rcf1, Respiratory supercomplex factor 1, mitochondrial, Neurospora crassa

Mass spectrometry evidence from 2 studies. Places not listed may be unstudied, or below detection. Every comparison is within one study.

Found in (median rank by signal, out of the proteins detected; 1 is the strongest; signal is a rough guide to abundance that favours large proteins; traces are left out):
- cultured cells	no. 1700 of 2800 (1 study)
- conidia	no. 2000 of 3600 (1 study)
- mycelium	no. 2300 of 3600 (1 study)